== Coiled-coil domain containing 136 (CCDC136), Sus scrofa [A0A5G2QZL5] ==

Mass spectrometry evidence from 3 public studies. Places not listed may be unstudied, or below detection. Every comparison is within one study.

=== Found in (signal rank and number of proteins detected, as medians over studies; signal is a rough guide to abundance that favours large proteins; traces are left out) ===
  sperm; rank 190 of 1700 (1 study)
  sperm; rank 240 of 1800 (1 study)
  cerebral cortex; rank 2200 of 4600 (1 study)
  caudate nucleus; rank 2500 of 5100 (1 study)